# Gyk, Glycerol kinase, isoform B in Drosophila melanogaster

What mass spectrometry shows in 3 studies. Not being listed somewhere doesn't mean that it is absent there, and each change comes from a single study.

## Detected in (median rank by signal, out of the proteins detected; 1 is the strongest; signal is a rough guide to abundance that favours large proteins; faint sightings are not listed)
• female reproductive tract: #1000 of 1700 (1 study)
• whole body: #1700 of 3100 (1 study)
• S2R+ cells: #2200 of 4200 (1 study)

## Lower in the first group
• Virilizer knockdown vs lacZ control knockdown [Drosophila S2R+ cells]: 1.5x (n=4)